Title: Caenorhabditis elegans Trafficking protein particle complex subunit 8 (trpp-8) [Q9BI63]

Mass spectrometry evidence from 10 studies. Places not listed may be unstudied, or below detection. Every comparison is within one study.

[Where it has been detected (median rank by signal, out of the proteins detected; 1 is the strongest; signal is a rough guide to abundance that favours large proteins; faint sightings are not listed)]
young adult [no. 2600 of 5200 (2 studies, 1800 to 3400)]
whole animal [no. 3000 of 5000 (3 studies, 2500 to 3900)]
whole organism [no. 3000 of 4500 (3 studies, 2500 to 3500)]
L4 larva [no. 3800 of 6000 (1 study)]

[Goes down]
soluble fraction of lysate from non-synchronized hsp-17 deletion Caenorhabditis elegans heated at 37 °C | added Hsp17 vs no added chaperone | 1.8-fold (n=4)

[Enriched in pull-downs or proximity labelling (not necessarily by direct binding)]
antiserum co-immunoprecipitations from lysate of mixed-stage Caenorhabditis elegans worms | Sip1 pull-down vs pre-immune serum control, at 20 °C | quantified only in Sip1 20 °C (n=3)
antiserum co-immunoprecipitations from lysate of mixed-stage Caenorhabditis elegans worms | Hsp16.2 pull-down vs pre-immune serum control, at 20 °C | quantified only in Hsp16.2 20 °C (n=3)